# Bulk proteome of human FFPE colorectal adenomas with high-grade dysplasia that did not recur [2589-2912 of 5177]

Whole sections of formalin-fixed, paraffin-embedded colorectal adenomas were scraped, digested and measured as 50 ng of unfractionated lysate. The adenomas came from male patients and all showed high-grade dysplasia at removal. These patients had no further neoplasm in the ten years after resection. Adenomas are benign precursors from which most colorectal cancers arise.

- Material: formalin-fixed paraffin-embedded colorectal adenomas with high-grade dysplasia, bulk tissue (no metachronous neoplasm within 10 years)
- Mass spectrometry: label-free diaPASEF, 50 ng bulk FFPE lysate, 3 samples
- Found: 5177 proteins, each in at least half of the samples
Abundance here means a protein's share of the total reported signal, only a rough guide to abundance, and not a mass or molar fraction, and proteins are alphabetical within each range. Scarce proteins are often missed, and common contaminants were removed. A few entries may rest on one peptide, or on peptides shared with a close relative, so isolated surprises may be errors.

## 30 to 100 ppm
gene	accession	protein name
A0A087WV05	A0A087WV05	c-Myc-binding protein
ABAT	P80404	4-aminobutyrate aminotransferase, mitochondrial
ABHD12	Q8N2K0	Lysophosphatidylserine lipase ABHD12
ABRAXAS2	Q15018	BRISC complex subunit Abraxas 2
ACOT11	Q8WXI4	Acyl-coenzyme A thioesterase 11
ACSF2	Q96CM8	Medium-chain acyl-CoA ligase ACSF2, mitochondrial
ACSF3	Q4G176	Malonate--CoA ligase ACSF3, mitochondrial
ADH1C	P00326	Alcohol dehydrogenase 1C
AFF4	Q9UHB7	AF4/FMR2 family member 4
AFG2A	Q8NB90	ATPase family gene 2 protein homolog A
AGO2	Q9UKV8	Protein argonaute-2
AGO3	Q9H9G7	Protein argonaute-3
ALAD	P13716	Delta-aminolevulinic acid dehydratase
ALG5	Q9Y673	Dolichyl-phosphate beta-glucosyltransferase
ANKHD1	Q8IWZ3	Ankyrin repeat and KH domain-containing protein 1
AP1G2	O75843	AP-1 complex subunit gamma-like 2
APOB	P04114	Apolipoprotein B-100
APOBEC3F	Q8IUX4	DNA dC->dU-editing enzyme APOBEC-3F
APOC1	P02654	Apolipoprotein C-I
ARHGAP30	Q7Z6I6	Rho GTPase-activating protein 30
ARHGEF25	Q86VW2	Rho guanine nucleotide exchange factor 25
ARL3	P36405	ADP-ribosylation factor-like protein 3
ASMTL	O95671	Probable bifunctional dTTP/UTP pyrophosphatase/methyltransferase protein
ATG3	Q9NT62	Ubiquitin-like-conjugating enzyme ATG3
ATOX1	O00244	Copper transport protein ATOX1
ATP2B4	P23634	Plasma membrane calcium-transporting ATPase 4
ATP5PF	P18859	ATP synthase peripheral stalk subunit F6, mitochondrial
AVL9	Q8NBF6	Late secretory pathway protein AVL9 homolog
BCAT2	M0QZ10	Branched-chain-amino-acid aminotransferase
BIN1	O00499	Myc box-dependent-interacting protein 1
BLMH	Q13867	Bleomycin hydrolase
BOD1L1	Q8NFC6	Biorientation of chromosomes in cell division protein 1-like 1
BPNT2	Q9NX62	Golgi-resident adenosine 3',5'-bisphosphate 3'-phosphatase
BRD2	P25440	Bromodomain-containing protein 2
BRK1	Q8WUW1	Protein BRICK1
C11orf98	E9PRG8	Uncharacterized protein C11orf98
C2CD5	Q86YS7	C2 domain-containing protein 5
C4BPA	P04003	C4b-binding protein alpha chain
C5	P01031	Complement C5
CAB39L	Q9H9S4	Calcium-binding protein 39-like
CADPS2	C9IYE1	
CAMK2G	Q13555	Calcium/calmodulin-dependent protein kinase type II subunit gamma
CBX5	P45973	Chromobox protein homolog 5
CCDC22	O60826	Coiled-coil domain-containing protein 22
CCDC86	Q9H6F5	Coiled-coil domain-containing protein 86
CD2BP2	O95400	CD2 antigen cytoplasmic tail-binding protein 2
CD74	P04233	HLA class II histocompatibility antigen gamma chain
CDC42EP5	Q6NZY7	Cdc42 effector protein 5
CDC73	Q6P1J9	Parafibromin
CDK6	Q00534	Cyclin-dependent kinase 6
CDK9	P50750	Cyclin-dependent kinase 9
CDKN1B	P46527	Cyclin-dependent kinase inhibitor 1B
CERS2	Q96G23	Ceramide synthase 2
CHERP	Q8IWX8	Calcium homeostasis endoplasmic reticulum protein
CLCC1	Q96S66	Chloride channel CLIC-like protein 1
CNNM3	Q8NE01	Metal transporter CNNM3
COG4	Q9H9E3	Conserved oligomeric Golgi complex subunit 4
COG8	Q96MW5	Conserved oligomeric Golgi complex subunit 8
COL15A1	P39059	Collagen alpha-1(XV) chain
COPS3	Q9UNS2	COP9 signalosome complex subunit 3
CORO1C	Q9ULV4	Coronin-1C
COX7C	P15954	Cytochrome c oxidase subunit 7C, mitochondrial
CPVL	Q9H3G5	Probable serine carboxypeptidase CPVL
CSNK2A1	P68400	Casein kinase II subunit alpha
CSTF1	Q05048	Cleavage stimulation factor subunit 1
CTCF	P49711	Transcriptional repressor CTCF
CUL1	Q13616	Cullin-1
CUL4A	Q13619	Cullin-4A
CWC15	Q9P013	Spliceosome-associated protein CWC15 homolog
CYGB	K7EMC7	superoxide dismutase
CYP27A1	Q02318	Sterol 26-hydroxylase, mitochondrial
DDX54	Q8TDD1	ATP-dependent RNA helicase DDX54
DHRS3	O75911	Short-chain dehydrogenase/reductase 3
DMAC2L	Q99766	ATP synthase subunit s, mitochondrial
DNAAF5	Q86Y56	Dynein axonemal assembly factor 5
DNAJC13	O75165	DnaJ homolog subfamily C member 13
DUT	H0YKI0	Deoxyuridine 5'-triphosphate nucleotidohydrolase
ECHDC1	Q9NTX5	Ethylmalonyl-CoA decarboxylase
ECPAS	Q5VYK3	Proteasome adapter and scaffold protein ECM29
EEA1	Q15075	Early endosome antigen 1
EI24	O14681	Etoposide-induced protein 2.4 homolog
EIF2B1	H0YGG4	Translation initiation factor eIF2B subunit alpha
EIF4G3	A0A0U1RQK7	Eukaryotic translation initiation factor 4 gamma 3
EMC2	Q15006	ER membrane protein complex subunit 2
EMG1	Q92979	Ribosomal RNA small subunit methyltransferase NEP1
EMSY	Q7Z589	BRCA2-interacting transcriptional repressor EMSY
ENOPH1	Q9UHY7	Enolase-phosphatase E1
ENTPD1	P49961	Ectonucleoside triphosphate diphosphohydrolase 1
ENTPD5	O75356	Nucleoside diphosphate phosphatase ENTPD5
EPHB2	P29323	Ephrin type-B receptor 2
EPS8	Q12929	Epidermal growth factor receptor kinase substrate 8
ESPN	A0A1B0GUN9	Espin
ESRP2	Q9H6T0	Epithelial splicing regulatory protein 2
EXOC8	Q8IYI6	Exocyst complex component 8
EXOSC6	Q5RKV6	Exosome complex component MTR3
EXOSC9	Q06265	Exosome complex component RRP45
FABP2	P12104	Fatty acid-binding protein, intestinal
FAM114A1	Q8IWE2	Protein NOXP20
FBXO22	Q8NEZ5	F-box only protein 22
FDFT1	P37268	Squalene synthase
FIP1L1	Q6UN15	Pre-mRNA 3'-end-processing factor FIP1
FOXRED1	Q96CU9	FAD-dependent oxidoreductase domain-containing protein 1
FRYL	O94915	Protein furry homolog-like
FYTTD1	Q96QD9	UAP56-interacting factor
G3BP2	Q9UN86	Ras GTPase-activating protein-binding protein 2
GALNT12	Q8IXK2	Polypeptide N-acetylgalactosaminyltransferase 12
GALNT2	Q10471	Polypeptide N-acetylgalactosaminyltransferase 2
GALT	P07902	Galactose-1-phosphate uridylyltransferase
GATAD2A	Q86YP4	Transcriptional repressor p66-alpha
GCLM	P48507	Glutamate--cysteine ligase regulatory subunit
GIMAP1	Q8WWP7	GTPase IMAP family member 1
GIPC1	O14908	PDZ domain-containing protein GIPC1
GLS	O94925	Glutaminase kidney isoform, mitochondrial
GMPPA	Q96IJ6	Mannose-1-phosphate guanylyltransferase regulatory subunit alpha
GPKOW	Q92917	G-patch domain and KOW motifs-containing protein
GPX4	P36969	Phospholipid hydroperoxide glutathione peroxidase GPX4
GRID2	O43424	Glutamate receptor ionotropic, delta-2
GTF2F1	P35269	General transcription factor IIF subunit 1
GTF2F2	P13984	General transcription factor IIF subunit 2
GTF3C2	Q8WUA4	General transcription factor 3C polypeptide 2
GTF3C5	Q9Y5Q8	General transcription factor 3C polypeptide 5
GUK1	B1ANH5	Guanylate kinase
H0YHG0	H0YHG0	DnaJ homolog subfamily C member 14
H6PD	O95479	GDH/6PGL endoplasmic bifunctional protein
HAAO	P46952	3-hydroxyanthranilate 3,4-dioxygenase
HACD3	Q9P035	Very-long-chain (3R)-3-hydroxyacyl-CoA dehydratase 3
HARS2	P49590	Histidine--tRNA ligase, mitochondrial
HGS	O14964	Hepatocyte growth factor-regulated tyrosine kinase substrate
HTRA2	O43464	Serine protease HTRA2, mitochondrial
IGFBP7	Q16270	Insulin-like growth factor-binding protein 7
IGHG2	P01859	Immunoglobulin heavy constant gamma 2
IGKV3D-20	A0A0C4DH25	Immunoglobulin kappa variable 3D-20
IQCE	A0A087WX19	IQ domain-containing protein E
ISOC2	Q96AB3	Isochorismatase domain-containing protein 2
ITGAV	P06756	Integrin alpha-V
ITPK1	Q13572	Inositol-tetrakisphosphate 1-kinase
KGD4	P82909	Alpha-ketoglutarate dehydrogenase component 4
KIAA2013	Q8IYS2	Uncharacterized protein KIAA2013
KIF5C	O60282	Kinesin heavy chain isoform 5C
KPNA6	O60684	Importin subunit alpha-7
LACTB	P83111	Serine beta-lactamase-like protein LACTB, mitochondrial
LAMA4	Q16363	Laminin subunit alpha-4
LARP4B	Q92615	La-related protein 4B
LAS1L	Q9Y4W2	Ribosomal biogenesis protein LAS1L
LEMD3	Q9Y2U8	Inner nuclear membrane protein Man1
LIMS1	P48059	LIM and senescent cell antigen-like-containing domain protein 1
LMOD1	P29536	Leiomodin-1
LRG1	P02750	Leucine-rich alpha-2-glycoprotein
LSP1	P33241	Lymphocyte-specific protein 1
LYAR	Q9NX58	Cell growth-regulating nucleolar protein
LYN	P07948	Tyrosine-protein kinase Lyn
LYRM4	Q9HD34	LYR motif-containing protein 4
MAN2B1	O00754	Lysosomal alpha-mannosidase
MAP2K2	P36507	Dual specificity mitogen-activated protein kinase kinase 2
MARCHF5	Q9NX47	E3 ubiquitin-protein ligase MARCHF5
MARK2	Q7KZI7	Serine/threonine-protein kinase MARK2
MCAT	Q8IVS2	Malonyl-CoA-acyl carrier protein transacylase, mitochondrial
MEAF6	Q9HAF1	Chromatin modification-related protein MEAF6
MECP2	P51608	Methyl-CpG-binding protein 2
MET	P08581	Hepatocyte growth factor receptor
MICALL2	Q8IY33	MICAL-like protein 2
MIEN1	Q9BRT3	Migration and invasion enhancer 1
MLKL	Q8NB16	Mixed lineage kinase domain-like protein
MLYCD	O95822	Malonyl-CoA decarboxylase, mitochondrial
MMAB	Q96EY8	Corrinoid adenosyltransferase MMAB
MORF4L2	Q15014	Mortality factor 4-like protein 2
MPP2	Q14168	MAGUK p55 subfamily member 2
MPRIP	Q6WCQ1	Myosin phosphatase Rho-interacting protein
MRPL44	Q9H9J2	Large ribosomal subunit protein mL44
MRPL47	Q9HD33	Large ribosomal subunit protein uL29m
MT-ND4	P03905	NADH-ubiquinone oxidoreductase chain 4
MTX2	O75431	Metaxin-2
MYDGF	Q969H8	Myeloid-derived growth factor
MYEF2	Q9P2K5	Myelin expression factor 2
MYO5C	Q9NQX4	Unconventional myosin-Vc
NAA10	P41227	N-alpha-acetyltransferase 10
NAA50	E7EQ69	N-alpha-acetyltransferase 50
NAPG	Q99747	Gamma-soluble NSF attachment protein
NCOR2	Q9Y618	Nuclear receptor corepressor 2
NDRG2	Q9UN36	Protein NDRG2
NDUFA3	O95167	NADH dehydrogenase [ubiquinone] 1 alpha subcomplex subunit 3
NDUFAF2	Q8N183	NADH dehydrogenase [ubiquinone] 1 alpha subcomplex assembly factor 2
NDUFB9	Q9Y6M9	NADH dehydrogenase [ubiquinone] 1 beta subcomplex subunit 9
NECTIN2	Q92692	Nectin-2
NEO1	Q92859	Neogenin
NFS1	Q9Y697	Cysteine desulfurase
NKD1	Q969G9	Protein naked cuticle homolog 1
NUP155	O75694	Nuclear pore complex protein Nup155
NUP35	Q8NFH5	Nucleoporin NUP35
NUP50	Q9UKX7	Nuclear pore complex protein Nup50
NUP62	P37198	Nuclear pore glycoprotein p62
NUP85	Q9BW27	Nuclear pore complex protein Nup85
PAF1	Q8N7H5	RNA polymerase II-associated factor 1 homolog
PALM3	A6NDB9	Paralemmin-3
PAM16	I3L0X9	Mitochondria-associated granulocyte macrophage CSF-signaling molecule
PARS2	Q7L3T8	Probable proline--tRNA ligase, mitochondrial
PARVA	Q9NVD7	Alpha-parvin
PDCD7	Q8N8D1	Programmed cell death protein 7
PDLIM4	P50479	PDZ and LIM domain protein 4
PEA15	Q15121	Astrocytic phosphoprotein PEA-15
PELP1	Q8IZL8	Proline-, glutamic acid- and leucine-rich protein 1
PES1	B5MCF9	Pescadillo homolog
PFKM	P08237	ATP-dependent 6-phosphofructokinase, muscle type
PGGT1B	P53609	Geranylgeranyl transferase type-1 subunit beta
PHRF1	Q9P1Y6	PHD and RING finger domain-containing protein 1
PIH1D1	Q9NWS0	PIH1 domain-containing protein 1
PKP4	Q99569	Plakophilin-4
PLBD1	Q6P4A8	Phospholipase B-like 1
PLCB3	Q01970	1-phosphatidylinositol 4,5-bisphosphate phosphodiesterase beta-3
PLCH1	Q4KWH8	1-phosphatidylinositol 4,5-bisphosphate phosphodiesterase eta-1
PLEKHA7	A0A1B0GTN9	Pleckstrin homology domain containing A7
PM20D2	Q8IYS1	Xaa-Arg dipeptidase
PNO1	Q9NRX1	RNA-binding protein PNO1
POLDIP3	Q9BY77	Polymerase delta-interacting protein 3
POLR2A	P24928	DNA-directed RNA polymerase II subunit RPB1
PPFIA1	Q13136	Liprin-alpha-1
PPM1A	P35813	Protein phosphatase 1A
PPP1R1B	Q9UD71	Protein phosphatase 1 regulatory subunit 1B
PPP1R2	P41236	Protein phosphatase inhibitor 2
PPP1R21	Q6ZMI0	Protein phosphatase 1 regulatory subunit 21
PRXL2A	Q9BRX8	Peroxiredoxin-like 2A
PSAT1	Q9Y617	Phosphoserine aminotransferase
PTCD3	Q96EY7	Small ribosomal subunit protein mS39
PTPN1	P18031	Tyrosine-protein phosphatase non-receptor type 1
PUM2	Q8TB72	Pumilio homolog 2
PUM3	Q15397	Pumilio homolog 3
QTRT1	Q9BXR0	Queuine tRNA-ribosyltransferase catalytic subunit 1
RABL3	Q5HYI8	Rab-like protein 3
RALGAPA2	Q2PPJ7	Ral GTPase-activating protein subunit alpha-2
RBM22	Q9NW64	Pre-mRNA-splicing factor RBM22
REG4	Q9BYZ8	Regenerating islet-derived protein 4
REL	Q04864	Proto-oncogene c-Rel
REPS2	Q8NFH8	RalBP1-associated Eps domain-containing protein 2
RER1	Q5T091	Protein RER1
RFC4	P35249	Replication factor C subunit 4
RO60	P10155	RNA-binding protein RO60
RPL37A	P61513	Large ribosomal subunit protein eL43
RPRD1A	Q96P16	Regulation of nuclear pre-mRNA domain-containing protein 1A
RRP1	P56182	Ribosomal RNA processing protein 1 homolog A
RRP1B	Q14684	Ribosomal RNA processing protein 1 homolog B
RTF1	Q92541	RNA polymerase-associated protein RTF1 homolog
SBNO1	A3KN83	Protein strawberry notch homolog 1
SCAMP2	O15127	Secretory carrier-associated membrane protein 2
SCFD1	Q8WVM8	Sec1 family domain-containing protein 1
SCRN2	Q96FV2	Secernin-2
SDC4	P31431	Syndecan-4
SEC24A	O95486	Protein transport protein Sec24A
SGPL1	O95470	Sphingosine-1-phosphate lyase 1
SGTA	O43765	Small glutamine-rich tetratricopeptide repeat-containing protein alpha
SH3GLB2	Q9NR46	Endophilin-B2
SH3KBP1	Q96B97	SH3 domain-containing kinase-binding protein 1
SHMT1	P34896	Serine hydroxymethyltransferase, cytosolic
SIN3A	Q96ST3	Paired amphipathic helix protein Sin3a
SKIC2	Q15477	Superkiller complex protein 2
SLAIN2	Q9P270	SLAIN motif-containing protein 2
SLC16A1	P53985	Monocarboxylate transporter 1
SLC27A3	X6R3N0	long-chain-fatty-acid--CoA ligase
SLC44A1	Q8WWI5	Choline transporter-like protein 1
SLTM	Q9NWH9	SAFB-like transcription modulator
SMAP1	Q8IYB5	Stromal membrane-associated protein 1
SMARCA2	P51531	SWI/SNF-related matrix-associated actin-dependent regulator of chromatin subfamily A member 2
SMC2	O95347	Structural maintenance of chromosomes protein 2
SMNDC1	O75940	Survival of motor neuron-related-splicing factor 30
SMU1	Q2TAY7	WD40 repeat-containing protein SMU1
SNRPF	P62306	Small nuclear ribonucleoprotein F
SNX6	A0A0A0MRI2	Sorting nexin
SPAG7	O75391	Sperm-associated antigen 7
SPG7	Q9UQ90	Mitochondrial inner membrane m-AAA protease component paraplegin
SPTLC1	O15269	Serine palmitoyltransferase 1
SREK1	Q8WXA9	Splicing regulatory glutamine/lysine-rich protein 1
SRPRA	P08240	Signal recognition particle receptor subunit alpha
STAB1	Q9NY15	Stabilin-1
STAG2	Q8N3U4	Cohesin subunit SA-2
STARD13	Q9Y3M8	StAR-related lipid transfer protein 13
STAT3	P40763	Signal transducer and activator of transcription 3
STX12	Q86Y82	Syntaxin-12
STX4	Q12846	Syntaxin-4
SULT1A1	P50225	Sulfotransferase 1A1
SULT2B1	O00204	Sulfotransferase 2B1
TACO1	Q9BSH4	Translational activator of cytochrome c oxidase 1
TBCD	Q9BTW9	Tubulin-specific chaperone D
TBL2	E9PF19	Transducin beta like 2
TBL3	Q12788	Transducin beta-like protein 3
TBXAS1	P24557	Thromboxane-A synthase
TDRD7	Q8NHU6	Tudor domain-containing protein 7
TGOLN2	O43493	Trans-Golgi network integral membrane protein 2
TIMM22	Q9Y584	Mitochondrial import inner membrane translocase subunit Tim22
TMBIM1	Q969X1	Protein lifeguard 3
TMEM238	C9JI98	Transmembrane protein 238
TMT1A	Q9H8H3	Thiol S-methyltransferase TMT1A
TNS1	Q9HBL0	Tensin-1
TOMM40	O96008	Mitochondrial import receptor subunit TOM40 homolog
TOP2A	P11388	DNA topoisomerase 2-alpha
TP53BP1	Q12888	TP53-binding protein 1
TP53RK	Q96S44	EKC/KEOPS complex subunit TP53RK
TRAPPC8	Q9Y2L5	Trafficking protein particle complex subunit 8
TRIM2	Q9C040	Tripartite motif-containing protein 2
TRIM21	P19474	E3 ubiquitin-protein ligase TRIM21
TRMT1	Q9NXH9	tRNA (guanine(26)-N(2))-dimethyltransferase
TUBB6	Q9BUF5	Tubulin beta-6 chain
UBE2D3	P61077	Ubiquitin-conjugating enzyme E2 D3
UBL3	O95164	Ubiquitin-like protein 3
UBL4A	P11441	Ubiquitin-like protein 4A
UBR5	O95071	E3 ubiquitin-protein ligase UBR5
USH2A	O75445	Usherin
UTP14A	Q9BVJ6	U3 small nucleolar RNA-associated protein 14 homolog A
UTRN	P46939	Utrophin
VAC14	Q08AM6	Protein VAC14 homolog
VDAC3	Q9Y277	Non-selective voltage-gated ion channel VDAC3
VPS26B	Q4G0F5	Vacuolar protein sorting-associated protein 26B
VPS28	Q9UK41	Vacuolar protein sorting-associated protein 28 homolog
VWF	P04275	von Willebrand factor
WASHC2C	Q9Y4E1	WASH complex subunit 2C
WDR13	Q9H1Z4	WD repeat-containing protein 13
WDR70	Q9NW82	WD repeat-containing protein 70
WIPF1	O43516	WAS/WASL-interacting protein family member 1
WIPF2	Q8TF74	WAS/WASL-interacting protein family member 2
XRCC1	F5H8D7	X-ray repair cross complementing 1
YIPF6	Q96EC8	Protein YIPF6
YME1L1	Q96TA2	ATP-dependent zinc metalloprotease YME1L1
ZC3H18	E7ERS3	Zinc finger CCCH-type containing 18
ZFYVE19	Q96K21	Abscission/NoCut checkpoint regulator
ZMYM6	O95789	Zinc finger MYM-type protein 6
ZNRF2	Q8NHG8	E3 ubiquitin-protein ligase ZNRF2